# Caenorhabditis elegans timp-1, NTR domain-containing protein

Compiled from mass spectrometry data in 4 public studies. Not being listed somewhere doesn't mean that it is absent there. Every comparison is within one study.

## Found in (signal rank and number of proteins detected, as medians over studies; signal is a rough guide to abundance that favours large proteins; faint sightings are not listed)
- adult worm | rank 690 of 1900 (1 study)
- whole organism | rank 2600 of 5200 (2 studies, 1700 to 3400)
- whole animal | rank 3200 of 6000 (1 study)

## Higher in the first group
- adult day 10 vs adult day 5, in single whole adult Caenorhabditis elegans worms: 1.8-fold (n=10)

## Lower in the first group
- mobility class C vs mobility class A, in single whole aged Caenorhabditis elegans worms: 2.1-fold (n=10)
- mobility class C vs mobility class B, in single whole aged Caenorhabditis elegans worms: 1.7-fold (n=10)